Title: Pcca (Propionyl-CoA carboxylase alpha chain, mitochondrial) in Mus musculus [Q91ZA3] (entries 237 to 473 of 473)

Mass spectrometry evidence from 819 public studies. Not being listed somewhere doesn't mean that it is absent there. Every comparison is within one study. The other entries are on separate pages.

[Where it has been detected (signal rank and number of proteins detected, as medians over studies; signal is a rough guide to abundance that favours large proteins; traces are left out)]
  macrophages [no. 1900 of 5500 (2 studies, 1000 to 2700)]
  cancer-associated fibroblasts [no. 1900 of 5500 (1 study)]
  round spermatids [no. 2000 of 6100 (2 studies, 1500 to 2400)]
  pluripotent stem cells [no. 2100 of 7000 (1 study)]
  kidney abscess (Mus musculus with Staphylococcus aureus) [no. 1200 of 2100 (1 study)]
  sciatic nerve [no. 2000 of 6400 (5 studies, 1200 to 2200)]
  dentate gyrus granule cell layer [no. 1600 of 3700 (1 study)]
  femur [no. 2100 of 6200 (1 study)]
  spinal cord neural stem cells [no. 1900 of 5400 (1 study)]
  primary neurons [no. 2500 of 9200 (1 study)]
  spleen T cells [no. 1500 of 3300 (1 study)]
  pelvis [no. 2100 of 6100 (1 study)]
  leukemia stem cells [no. 2100 of 6100 (2 studies, 1700 to 2400)]
  kidney medullary cells [no. 1700 of 4200 (1 study)]
  calvaria [no. 1800 of 4600 (1 study)]
  TtT/GF cells [no. 1200 of 2000 (1 study)]
  forearm bone [no. 2200 of 6400 (1 study)]
  natural killer cells [no. 1800 of 4600 (2 studies, 1800 to 1900)]
  skin fibroblasts [no. 2000 of 5400 (1 study)]
  retina [no. 1900 of 4500 (10 studies, middle half 1300 to 2700)]
  mIMCD-3 cells [no. 2000 of 5100 (2 studies, 1900 to 2100)]
  Neuro-2a cells [no. 2400 of 6900 (3 studies, 1600 to 3600)]
  mast cells [no. 2300 of 6600 (1 study)]
  C2C12 cells [no. 2200 of 6100 (2 studies, 2100 to 2400)]
  tenocytes [no. 2300 of 6200 (1 study)]
  hippocampal slice culture [no. 1200 of 1800 (1 study)]
  cultured hippocampal neurons [no. 2000 of 4400 (1 study)]
  bone marrow pro/pre-B cells [no. 1900 of 4200 (1 study)]
  T-cell blasts [no. 1900 of 4100 (1 study)]
  motor cortex [no. 1400 of 2100 (1 study)]
  embryonic fibroblasts [no. 2400 of 6400 (19 studies, middle half 1900 to 3000)]
  BMA3.1A7 cells [no. 2200 of 5500 (1 study)]
  cortical thymic epithelial cells [no. 1600 of 2900 (1 study)]
  immortalized bone marrow-derived macrophages [no. 1900 of 3900 (4 studies, 1500 to 2300)]
  lens [no. 1700 of 3200 (1 study)]
  activated splenocytes [no. 2200 of 5000 (1 study)]
  KPK cells [no. 1900 of 3700 (1 study)]
  reticulocytes [no. 1600 of 2700 (1 study)]
  NIH-3T3 cells [no. 2400 of 5300 (6 studies, 1600 to 4500)]
  granulosa cells [no. 1900 of 3200 (1 study)]
  KP-1 cells [no. 2000 of 3600 (1 study)]
  paw skin [no. 2800 of 6900 (2 studies, 2700 to 2900)]
  calvarial osteoblasts [no. 2400 of 4800 (1 study)]
  NCU10K cells [no. 2100 of 3600 (1 study)]
  pericytes [no. 2400 of 5000 (1 study)]
  J774A.1 cells [no. 2700 of 5900 (1 study)]
  bone marrow monocytes [no. 2300 of 4100 (1 study)]
  head [no. 2700 of 5800 (1 study)]
  B16 cells [no. 2600 of 5600 (1 study)]
  mammary xenograft tumor (Homo sapiens with Mus musculus) [no. 3200 of 8100 (1 study)]
  cytotoxic T cells [no. 2900 of 6600 (5 studies, 1600 to 3400)]
  Hoxb8 progenitor cells [no. 2500 of 4800 (1 study)]
  iKras PDAC cells [no. 2600 of 5100 (1 study)]
  MEF cells [no. 2600 of 5100 (1 study)]
  E0771 cells [no. 2900 of 6000 (1 study)]
  MutuDC cells [no. 3000 of 6400 (1 study)]
  LM3 cells [no. 2900 of 5800 (1 study)]
  embryonic stem cells [no. 2900 of 5500 (18 studies, middle half 2300 to 3200)]
  pancreatic cancer organoids [no. 2800 of 5100 (1 study)]
  primary myoblasts [no. 2800 of 5000 (2 studies, 1800 to 3900)]
  spermatogonia [no. 3500 of 7300 (1 study)]
  fetal liver HSPCs [no. 2500 of 3800 (1 study)]
  blood myeloid cells [no. 3400 of 6000 (1 study)]
  Hepa 1-6 cells [no. 3900 of 7800 (1 study)]
  small cell lung cancer cells [no. 3400 of 5700 (1 study)]
  BV-2 cells [no. 3500 of 6200 (3 studies, 2500 to 4200)]
  neocortex [no. 3300 of 5100 (1 study)]
  gastruloids [no. 3300 of 5000 (1 study)]
  pancreatic cancer cells [no. 4800 of 7100 (1 study)]

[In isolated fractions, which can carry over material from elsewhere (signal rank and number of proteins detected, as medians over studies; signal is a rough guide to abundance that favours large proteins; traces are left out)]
  kidney, extracted fraction [no. 46 of 2300 (1 study)]
  kidney tubular epithelial cells, mitochondria [no. 51 of 1400 (1 study)]
  brown adipose tissue, mitochondria [no. 57 of 1100 (7 studies, 24 to 74)]
  kidney, mitochondria [no. 63 of 1100 (2 studies, 50 to 76)]
  heart left ventricle, soluble fraction [no. 140 of 3800 (1 study)]
  brown adipocytes, mitochondria [no. 140 of 3200 (1 study)]
  M1 myeloid leukemia cells, cell surface [no. 68 of 800 (1 study)]
  liver, cytoplasm [no. 220 of 6600 (1 study)]
  liver, mitochondria [no. 110 of 1600 (9 studies, middle half 98 to 180)]
  skeletal muscle, cytosol [no. 120 of 1500 (1 study)]
  liver, extracellular vesicles [no. 130 of 1400 (1 study)]
  gastrocnemius muscle, soluble fraction [no. 240 of 4300 (1 study)]
  kidney, nuclear extract [no. 320 of 7200 (1 study)]
  heart, decellularized extracellular matrix [no. 200 of 2600 (1 study)]
  liver, nuclear extract [no. 340 of 6500 (1 study)]
  skeletal muscle, mitochondria [no. 120 of 800 (2 studies, 120 to 130)]
  heart, mitochondria [no. 160 of 990 (14 studies, middle half 120 to 220)]
  heart, membranes [no. 320 of 3800 (2 studies, 220 to 420)]
  mesothelial cells, membranes [no. 460 of 6000 (1 study)]
  brain, mitochondria [no. 290 of 2400 (3 studies, 250 to 310)]
  liver, membranes [no. 360 of 3500 (1 study)]
  induced regulatory T cells, cell surface [no. 310 of 2400 (1 study)]
  striatum, synaptic mitochondria [no. 220 of 1000 (1 study)]
  prefrontal cortex, synaptic membranes [no. 370 of 3100 (1 study)]
  cerebral cortex, synaptoneurosomes [no. 500 of 5500 (2 studies, 380 to 620)]
  hippocampus, synaptic membranes [no. 410 of 2900 (1 study)]
  bone marrow, membranes [no. 750 of 8500 (1 study)]
  synaptosomes [no. 400 of 2300 (2 studies, 390 to 410)]
  hippocampus, FACS-sorted mossy fiber synaptosomes [no. 410 of 2400 (1 study)]
  cerebellum, synaptic membranes [no. 470 of 3000 (1 study)]
  lung, nuclear extract [no. 760 of 7400 (1 study)]
  primary hepatocytes, insoluble fraction [no. 420 of 2200 (1 study)]
  inferior colliculus, synaptosome-enriched P2 fraction [no. 620 of 4700 (1 study)]
  hippocampus, P2 membrane fraction [no. 490 of 2900 (1 study)]
  urinary bladder, integral membranes [no. 400 of 1800 (1 study)]
  striatum synaptosomes, synaptosomes [no. 470 of 2500 (1 study)]
  small intestinal epithelial cells, membranes [no. 770 of 6400 (1 study)]
  brain, membranes [no. 590 of 3700 (4 studies, 200 to 780)]
  primary hepatocytes, culture medium [no. 520 of 2900 (1 study)]
  skeletal muscle, soluble fraction [no. 560 of 3100 (1 study)]
  hippocampus, synaptosomes [no. 650 of 3900 (6 studies, 520 to 930)]
  brain, synaptic vesicles [no. 580 of 3100 (1 study)]
  cerebral cortex, synaptosomes [no. 880 of 6400 (2 studies, 500 to 1300)]
  striatum, synaptic membranes [no. 600 of 3000 (1 study)]
  brain microvessels, microvascular fragments [no. 1100 of 9100 (1 study)]
  adipocytes, extracellular vesicles [no. 500 of 1800 (1 study)]
  forebrain, integral membranes [no. 530 of 1900 (1 study)]
  lung, extracellular vesicles [no. 720 of 3600 (1 study)]
  lung, integral membranes [no. 570 of 2200 (1 study)]
  primary myoblasts, cytoplasm [no. 800 of 3800 (1 study)]
  striatum, synaptosomes [no. 1200 of 7800 (1 study)]
  cortical neurons, membranes [no. 610 of 2100 (1 study)]
  retina, membranes [no. 880 of 4200 (1 study)]
  brain, synaptoneurosomes [no. 930 of 4300 (1 study)]
  gonadal white adipocytes, culture medium [no. 1300 of 6900 (1 study)]
  liver, post-nuclear supernatant [no. 980 of 3800 (1 study)]
  pancreas, soluble fraction [no. 1000 of 4000 (1 study)]
  brain and spinal cord, myelin [no. 1100 of 4400 (1 study)]

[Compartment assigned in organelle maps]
  mitochondrion [cortical neurons, liver, E14TG2a cells, RAW264.7 cells]

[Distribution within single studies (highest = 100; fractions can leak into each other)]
  brown adipose tissue mitochondria 100, kidney mitochondria 61, liver mitochondria 52, heart mitochondria 37
  right ventricle 100, left ventricle 87, left atrium 38, right atrium 33
  kidney 100, liver 63, brain 29
  kidney 100, lung 23, spleen 1, thymus 1
  skeletal muscle 100, muscle-tendon junction 79, tendon 49
  microglia 100, cultured microglia 99, BV-2 cells 46
  kidney 100, liver 74, brain 28
  heart 100, kidney 66, gonadal adipose tissue 52, subcutaneous white adipose tissue 46, down to bone marrow 7
  dorsal spinal cord 100, sciatic nerve 78, dorsal root ganglion 69, paw skin 40
  fractions of 4T1 cells: motile vesicles 100, blebbisomes 50, 2800 g pellet 47, large extracellular vesicles 10, down to small extracellular vesicles 1

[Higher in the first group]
  leukemia with homozygous mutant IL7R vs control pro/pre-B cells — sorted CD45-intermediate B220-intermediate IgM-negative pro- and pre-B cell precursors from bone marrow of mice — 1.6-fold (n=3)
  aged vs postnatal day 25 — brain of mice — 1.6-fold (n=3)
  4 weeks vs 1 week of age — brain of C57BL/6J mice — 2.2-fold (n=9)
  12 weeks high-fat diet vs chow diet, in wild type — brown adipose tissue of mice — 1.5-fold (n=4)
  Zbed6 knockout vs wild type — C2C12 mouse myoblast cells — 1.5-fold
  CYLD-deficient vs wild-type, day 4 of reprogramming — mouse embryonic fibroblasts and early iPSC colonies during reprogramming with Yamanaka factors — 1.6-fold (n=3)
  Clpp knockout plus Lonp1 knockdown vs control — immortalized mouse embryonic fibroblasts — quantified only in CLPP KO + LONP1 KD (n=3)
  Lonp1 siRNA knockdown vs non-targeting siRNA, both in Clpp knockout cells — immortalized mouse embryonic fibroblasts — quantified only in CLPP KO + LONP1 KD (n=3)
  mTOR inhibitor (48 h) vs untreated — mouse E14 embryonic stem cells — 2.1-fold (n=3)
  72 h vs 0 h — mouse embryonic stem cell-derived gastruloids — 1.5-fold (n=3)
  96 h vs 0 h — mouse embryonic stem cell-derived gastruloids — 1.7-fold (n=3)
  120 h vs 0 h — mouse embryonic stem cell-derived gastruloids — 1.9-fold (n=3)
  4 weeks vs 1 week of age — kidney of C57BL/6J mice — 4.2-fold (n=10)
  p62 T352A knock-in vs p62 wild type, both with hepatocyte Atg7 knockout — cytoplasmic fraction of livers from 3-month-old C57BL/6 mice — 1.7-fold
  osmotic stress (sucrose 450 mosm/L, 24 h) vs control medium, both Bpgm knockdown — mouse embryonic fibroblast (MEF) cells — 1.6-fold (n=5)
  Ndufs4 knockout vs non-targeting control — allograft tumors of mouse melanoma cells grown in C57BL/6 mice — 1.6-fold (n=4)
  24 h 2D culture of primary hepatocytes vs whole liver — primary hepatocytes isolated from liver of adult male C57BL/6NTac mice and 2D-cultured vs liver of adult male C57BL/6NTac mice — 2.8-fold (n=8)
  Mfn2 knockout vs control, at 8 weeks — YFP-high sorted Purkinje neurons of mice — 1.8-fold (n=3)
  rod-specific Vhl knockout vs control — outer nuclear layer of retinas from 2.5-month-old mice — 4.5-fold (n=6)
  zygotene vs leptotene spermatocytes — sorted male germ cells from mouse testis — 15-fold (n=3)
  early pachytene vs zygotene spermatocytes — sorted male germ cells from mouse testis — 3.3-fold (n=3)
  4 weeks vs 1 week of age — spleen of C57BL/6J mice — 1.5-fold (n=10)
  cold (5 °C) vs thermoneutral (30 °C), 3 weeks — subcutaneous white adipose tissue of male C57BL/6J mice — 3.3-fold (n=5)
  5% protein vs 20% protein diet, both high-carbohydrate, wild type — white adipose tissue of mice — 2.4-fold (n=4)

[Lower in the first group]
  Lactobacillus reuteri lysate vs untreated, day 8 of differentiation — 3T3-L1 adipocytes differentiated in culture — 1.9-fold (n=4)
  high-fat diet vs regular chow diet, 6 months — aorta of Ldlr-deficient mice — 1.9-fold (n=4)
  blastocyst vs full-grown oocyte — blastocysts from C57BL/6J female x PWK/PhJ male mice, cultured in vitro from 8-cell embryos vs full-grown oocytes of C57BL/6J female mice — 2.4-fold (n=2)
  Compound 27 Elovl1 inhibitor (7 days) vs vehicle — membrane fraction of bone marrow cells from INR leukemic mice co-cultured with bone marrow endothelial cells — 1.6-fold (n=3)
  CD3/CD28 stimulation for 48 h vs not stimulated, Foxk1 knockout — CD8+ T cells from wild-type mice — 2.1-fold (n=4)
  Citrobacter rodentium infection (14 days) vs uninfected, in epithelial Dhps-deleted mice — isolated colonic epithelial cells of mice — 3-fold (n=3)
  epithelial Dhps deletion vs floxed control, both infected with Citrobacter rodentium — isolated colonic epithelial cells of mice — 2.1-fold (n=3)
  wild-type C. rodentium-attached cells (6 dpi) vs uninfected — EpCAM+ colonic epithelial cells sorted from distal colon of C57BL/6 mice — 2.2-fold (n=3)
  CRM12 C. rodentium-attached cells (6 dpi) vs uninfected — EpCAM+ colonic epithelial cells sorted from distal colon of C57BL/6 mice — 1.8-fold (n=3)
  Usp30 knockout vs wild type, IL-2 maintained — in vitro activated cytotoxic T lymphocytes from mouse, maintained in IL-2 — 2-fold (n=4)
  Usp30 knockout vs wild type, both restimulated with anti-CD3 for 4.5 h — in vitro activated cytotoxic T lymphocytes from mouse, maintained in IL-2 — 2-fold (n=4)
  Usp30 knockout vs wild type, both restimulated with anti-CD3 for 4.5 h plus cycloheximide — in vitro activated cytotoxic T lymphocytes from mouse, maintained in IL-2 — 1.9-fold (n=4)
  48 h of epiblast-like cell induction vs untreated — mouse embryonic stem cells (E14TG2a) differentiated towards epiblast-like cells — 1.9-fold (n=4)
  epiblast-like stem cells (72 h) vs 2iL ground state — mouse E14Tg2a embryonic stem cells — 1.5-fold (n=3)
  2iL to serum/LIF for 3 days vs 2iL — mouse E14Tg2a embryonic stem cells — 1.5-fold (n=3)
  8 weeks high-fat diet vs 8 weeks regular chow — epididymal visceral white adipose tissue of mice — 3.7-fold (n=5)
  4 weeks high-fat diet then 4 weeks chow vs 8 weeks regular chow — epididymal visceral white adipose tissue of mice — 3.9-fold (n=5)
  heterozygous Chchd10 mutant knock-in vs wild type — heart tissue of mice — 2-fold (n=4)
  Rbm20 P635L knock-in vs wild type — NP-40 soluble fraction of left ventricles of 14-17 week old mice — 1.4-fold (n=6)
  Rbm20 R636Q knock-in vs wild type — NP-40 soluble fraction of left ventricles of 14-17 week old mice — 1.5-fold (n=6)
  LPS (24 h) vs untreated, in wild type cells — immortalized adult-derived mouse microglial (IMG) cells — 1.5-fold (n=3)
  Pam3CSK4 (100 ng/mL, 6 h) vs untreated — immortalized bone-marrow-derived macrophages from mice — 2.1-fold (n=3)
  Pam3CSK4 priming then transfected lipid IVa vs untreated — immortalized bone-marrow-derived macrophages from mice — 3.5-fold (n=3)
  LPS (6 h) vs untreated — immortalized mouse macrophages (wild type) — 2.2-fold (n=3)
  LPS (24 h) vs untreated — immortalized mouse macrophages (wild type) — 1.8-fold (n=3)
  LPS (24 h) vs untreated, in MARCKS knockout cells — immortalized mouse macrophages with CRISPR MARCKS knockout — 1.8-fold (n=3)
  wild-type Citrobacter rodentium infection vs uninfected — intestinal epithelial cells isolated from the colon of mice — 1.8-fold (n=2)
  unilateral ureteral obstruction vs sham operation — kidney of adult mice — 8.3-fold (n=5)
  Apc/Smad4 intestinal cancer cachexia vs wild-type littermates, males — liver of C57BL/6N-background mice — 1.4-fold (n=2)
  SEKI melanoma xenograft cachexia vs tumour-free controls, females — liver of BALB/c nude mice — 1.4-fold (n=2)
  NRF1 knockout vs control — liver of adult C57BL/6 mice — 2.4-fold (n=12)
  hepatocyte Tsc1 knockout with RagA GTP vs wild type — livers of adult female mice after 24 h fasting — 1.6-fold (n=4)
  hepatocyte-specific Atg7 knockout vs control — cytoplasmic fraction of livers from 3-month-old C57BL/6 mice — 1.6-fold
  bleomycin vs saline, in Vcan heterozygous mice — lung tissue of mice — 1.9-fold (n=3)
  bleomycin (21 days) vs PBS, in wild type — lung of adult C57BL/6J mice — 1.4-fold (n=3)
  32 °C vs 37 °C, both in 350 mOsm/l medium — quiescent primary lung fibroblasts from mice, grown to confluence in culture — 1.4-fold (n=2)
  IL-4 vs untreated — cultured primary mouse mast cells — 1.5-fold (n=4)
  IgE and IL-4 vs untreated — cultured primary mouse mast cells — 1.5-fold (n=4)
  IL-4 and IL-33 vs untreated — cultured primary mouse mast cells — 1.5-fold (n=4)
  IgE, IL-4 and IL-33 vs untreated — cultured primary mouse mast cells — 1.6-fold (n=4)
  day 21 vs day 7 of osteogenic differentiation — matrix vesicles isolated from extracellular matrix of MC3T3-E1 mouse osteoblast cultures — 2.6-fold (n=3)
  Pkp2 conditional knockout vs control — right ventricle of mice — 1.6-fold (n=5)
  smooth muscle-specific LRP1 knockout vs wild type — superior mesenteric artery of 14-week-old mice — 1.5-fold (n=4)
  high-fat diet vs control diet — visceral white adipose tissue of adult male C57BL/6 mice — 1.6-fold (n=6)

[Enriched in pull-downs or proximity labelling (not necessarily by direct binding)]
  Twinkle-K320E-APEX2 vs empty vector — APEX2 proximity-labelling streptavidin pull-downs from mouse C2C12 myoblasts — 2.3-fold (n=3)
  BMAL1 pull-down vs control IgG — anti-BMAL1, anti-CLOCK and control IgG chromatin pull-downs from crosslinked nuclear extracts of lung of adult C57BL/6N mice — quantified only in Lung BMAL1 (n=4)
  SSBP1 antibody vs PABPC1 antibody — antibody-guided proximity-labeling pull-downs from mouse RAW264.7 macrophage cells — 5.2-fold (n=3)

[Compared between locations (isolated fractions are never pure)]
  MoVes vs small EVs — extracellular vesicles from mouse 4T1 breast cancer cells — 99-fold higher (n=3)
  MoVes vs large EVs — extracellular vesicles from mouse 4T1 breast cancer cells — 8.4-fold higher (n=3)
  MDVs vs parental mitochondria, PINK1 wild-type — Mus musculus brain — 2.7-fold lower (n=3)
  brain capillary fraction vs whole brain lysate — Mus musculus — 2.6-fold higher (n=4)
  isolated brain endothelial cells vs full brain tissue — Mus musculus — 1.9-fold higher (n=4)
  GFP-positive interneurons vs GFP-negative cells, both from sham mice — Mus musculus — 1.9-fold lower (n=6)
  BFP-positive vs reporter-negative cells — FACS-sorted cells from mouse embryonic stem cell-derived gastruloids — 1.5-fold lower (n=3)
  heart vs brown adipose tissue — Mus musculus mitochondria — 2.6-fold lower (n=5)
  kidney vs brain — Mus musculus — 3.5-fold higher (n=2)
  abscess vs cortex, 4 days post infection — Mus musculus — 6.5-fold lower (n=3)
  left atrium vs left ventricle — heart tissue of mice — 2.3-fold lower (n=3)
  lobule layer 8 vs lobule layer 1 — hepatocytes sorted by CD73 and E-cadherin from mouse liver — 1.8-fold higher (n=5)
  liver vs brain — Mus musculus — 2.2-fold higher (n=2)
  pericentric heterochromatin vs whole nuclei, liver — Mus musculus liver — quantified only in liver nuclei (n=3)
  liver vs brain — Mus musculus — 2.6-fold higher (n=2)
  lung vs kidney — Mus musculus — 4.9-fold lower (n=3)
  lung vs liver, ZT7 — Mus musculus nuclear extract — 1.8-fold lower (n=3)
  lung vs liver, ZT10 — Mus musculus nuclear extract — 4.4-fold lower (n=3)
  podocytes vs endothelial cells — Mus musculus — 1.8-fold higher (n=5)
  outer nuclear layer vs photoreceptor segments, in control mice — Mus musculus — 5.4-fold lower (n=6)
  right atrium vs right ventricle — heart tissue of mice — 3-fold lower (n=3)
  type IIb vs type I fibers — myosin-heavy-chain-immunolabeled, laser-microdissected skeletal muscle fibers from soleus and tibialis anterior of wild-type mice — 1.6-fold higher (n=15)
  TIS vs parental cell lysate — Mus musculus T-cell blasts — 47-fold lower (n=3)
  CD8+ vs CD4+ T-cell blast lysate — Mus musculus T-cell blasts — 2-fold lower (n=3)
  tendon vs central muscle — soleus muscle of mice, dissected into parts — 2.1-fold lower (n=4)
  thymus vs spleen — Mus musculus — 3.3-fold lower (n=3)

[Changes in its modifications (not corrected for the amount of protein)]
  S248 phosphorylation (Q91ZA3): dexamethasone vs untreated, both unstimulated — mouse 3T3-L1 adipocytes differentiated in culture — 2.3-fold higher (n=4)